**Fatty acids, bile acids and other anionic metabolites in fasting plasma of adults with overweight or obesity**

Fasting plasma was sampled 30 minutes before a 72-hour saline (placebo) infusion from healthy adults with overweight or obesity enrolled in a glucagon infusion trial. The methanol extract was analysed by reversed-phase liquid chromatography–mass spectrometry in negative ion mode, which suits acids, sulfates and glucuronides.

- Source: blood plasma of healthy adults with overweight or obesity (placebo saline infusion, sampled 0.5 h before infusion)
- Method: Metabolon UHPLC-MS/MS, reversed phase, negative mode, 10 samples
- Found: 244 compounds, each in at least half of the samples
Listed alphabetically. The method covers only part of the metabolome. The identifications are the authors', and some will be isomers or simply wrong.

1,2,3-Benzenetriol sulfate; 1,5-Anhydroglucitol; 1-Carboxyethylphenylalanine; 1-Carboxyethylvaline; 11beta-Hydroxyandrosterone glucuronide; 12,13-DiHOME; 13-HODE or 9-HODE; 16-Hydroxypalmitic acid; 16alpha-Hydroxy-DHEA 3-sulfate; 2,3-Dihydroxy-5-methylthio-4-pentenoic acid (tentative); 2,6-Dihydroxybenzoic acid; 2-Acetamidophenol sulfate; 2-Aminophenol sulfate; 2-Hydroxy-3-methylvaleric acid.
2-Hydroxyarachidic acid (tentative); 2-Hydroxybehenic acid; 2-Hydroxydecanoic acid; 2-Hydroxyisocaproic acid; 2-Hydroxynervonic acid (tentative); 2-Hydroxyoctanoic acid; 2-Hydroxypalmitic acid; 2-Hydroxyphenylacetic acid; 2-Hydroxyphytanic acid (tentative); 2-Hydroxystearic acid; 2-Naphthol sulfate; 21-Hydroxypregnenolone disulfate; 3,4-Methyleneheptanoic acid; 3-(3-Hydroxyphenyl)propionic acid.
3-Hydroxy-2-ethylpropionic acid; 3-Hydroxybutyrylglycine; 3-Hydroxydecanoic acid; 3-Hydroxydodecanoic acid; 3-Hydroxyhexanoic acid; 3-Hydroxyisovaleric acid; 3-Hydroxyoctanoic acid; 3-Hydroxyoleic acid (tentative); 3-Indoleglyoxylic acid; 3-Methoxycatechol sulfate; 3-Methyl-2-oxobutanoic acid; 3-Methyl-2-oxopentanoic acid; 3-Phenylpropanoic acid; 3beta-Hydroxy-5-cholestenoic acid.
4-Acetamidobutanoic acid; 4-Allylcatechol sulfate; 4-Allylphenol sulfate; 4-Ethylcatechol sulfate; 4-Ethylphenyl sulfate; 4-Hydroxychlorothalonil; 4-Hydroxyhippuric acid; 4-Hydroxyphenylacetic acid; 4-Hydroxyphenyllactic acid; 4-Hydroxyphenylpyruvic acid; 4-Methoxyphenol sulfate; 4-Methyl-2-oxopentanoic acid; 4-Methylbenzenesulfonic acid; 4-Methylcatechol sulfate.
4-Methylguaiacol sulfate; 4-Pyridoxic acid; 4-Vinylphenol sulfate; 5,6-Dihydrouridine; 5-Methyluridine; 5alpha-Androstane-3alpha,17beta-diol monosulfate; 5alpha-Androstane-3beta,17alpha-diol disulfate; 5alpha-Androstane-3beta,17beta-diol disulfate; 5alpha-Androstane-3beta,17beta-diol monosulfate; 5alpha-Pregnane-3beta,20alpha-diol disulfate; 5alpha-Pregnane-3beta,20alpha-diol monosulfate; 5alpha-Pregnane-3beta,20beta-diol monosulfate; 6-Bromotryptophan; 6-Hydroxyindole sulfate.
6-Oxopiperidine-2-carboxylic acid; 7-HOCA; 9,10-DiHOME; 9-Hydroxystearic acid; Acisoga; Aconitic acid; Androstenediol disulfate; Androstenediol monosulfate; Androsterone glucuronide; Androsterone sulfate; Arachidonic acid; Behenic acid (tentative); Benzoic acid; beta-Citrylglutamic acid.
Bilirubin; Bilirubin (tentative); Butyric acid; Butyrylglycine; C-Glycosyltryptophan; Catechol sulfate; Chenodeoxycholic acid; Cholic acid; Cinnamoylglycine; Citric acid; CMPF; Cortisol; Cortisone; Cortolone glucuronide.
delta-CEHC; Deoxycholic acid; Deoxycholic acid glucuronide; Deoxycholic acid sulfate (tentative); DHA; DHEA sulfate; Dihydrothymine; Dodecanedioic acid; Dopamine 3-O-sulfate; Eicosanedioic acid; EPA; Epiandrosterone sulfate; Etiocholanolone glucuronide; FA 10:0.
FA 10:1; FA 10:1 (tentative); FA 11:1; FA 12:0; FA 12:1; FA 12:1 (tentative); FA 12:1;DC (tentative); FA 12:2 (tentative); FA 14:1; FA 14:2 (tentative); FA 16:1;DC (tentative); FA 16:2; FA 17:0; FA 17:1.
FA 18:3; FA 19:0; FA 19:1; FA 20:0; FA 20:1; FA 20:1;DC (tentative); FA 20:2; FA 20:3; FA 22:1; FA 22:2; FA 22:3; FA 22:4; FA 22:5; FA 6:0.
FA 7:0; gamma-CEHC; gamma-Glutamylleucine; gamma-Glutamylphenylalanine; Glycerol; Glycochenodeoxycholic acid; Glycochenodeoxycholic acid 3-sulfate; Glycochenodeoxycholic acid glucuronide; Glycocholenic acid sulfate (tentative); Glycocholic acid; Glycodeoxycholic acid; Glycodeoxycholic acid 3-sulfate; Glycolithocholic acid; Glycolithocholic acid sulfate (tentative).
Glycomuricholic acid; Glycoursodeoxycholic acid; Guaiacol sulfate; Hexadecanedioic acid; Hippuric acid; Histidine; Hydroquinone sulfate; Hyocholic acid; Hypoxanthine; Indole-7-acetic acid; Indoleacetic acid; Indolelactic acid; Indolepropionic acid; Indoxyl sulfate.
Isobutyrylglycine; Isoursodeoxycholic acid; Isovaleric acid; Isovalerylglycine; Kynurenic acid; Linoleic acid; Linoleoyl ethanolamide; Lithocholic acid sulfate; LPA 18:2 (tentative); LPG 18:2 (tentative); Malic acid; Metabolonic lactone sulfate; Methyl 4-hydroxybenzoate sulfate; Methyl glucopyranoside.
Myristic acid; N-Acetyl-2-aminooctanoic acid (tentative); N-Acetylaspartic acid; N-Acetylleucine; N-Acetylmethionine; N-Acetylphenylalanine; N-Acetylthreonine; N-Acetylvaline; N-Formylmethionine; N-Palmitoylglycine; N1-Methyl-2-pyridone-5-carboxamide; N6-Carbamoylthreonyladenosine; Nervonic acid (tentative); Nonadecanoic acid.
O-Sulfotyrosine; Octadecadienedioic acid (tentative); Octadecanedioic acid; Octadecenedioic acid (tentative); Oleic acid or Vaccenic acid; Oleoyl ethanolamide; Oxalic acid; p-Cresol sulfate; Palmitic acid; Palmitoleic acid; Palmitoyl ethanolamide; Pantothenic acid; Pentadecanoic acid; Perfluorooctanesulfonic acid.
Phenol sulfate; Phenylacetic acid; Phenylacetylglutamine; Phenylalanyltryptophan; Phenyllactic acid; Phytanic acid; Pregnanediol-3-glucuronide; Pregnenediol disulfate (tentative); Pregnenediol sulfate (tentative); Pregnenetriol disulfate (tentative); Pregnenetriol sulfate (tentative); Pregnenolone sulfate; Pseudouridine; Pyroglutamic acid.
Stearic acid; Stearidonic acid; Sulfate (tentative); Tartronic acid; Taurochenodeoxycholic acid; Taurocholenate sulfate (tentative); Taurocholic acid; Taurodeoxycholic acid; Taurolithocholic acid 3-sulfate; Tetradecadienedioic acid (tentative); Tetradecanedioic acid; Thymol sulfate; Thyroxine; trans-2-Hexenoylglycine.
Tridecenedioic acid (tentative); Undecanedioic acid; Uric acid; Uridine; Ursodeoxycholic acid; Vanillylmandelic acid.

The list combines free fatty acids, conjugated and unconjugated bile acids, and sulfated androgen and pregnane steroids. It also holds many phenolic sulfates derived from gut microbes and diet. Environmental chemicals are detected as well, including perfluorooctanesulfonic acid and a metabolite of the fungicide chlorothalonil.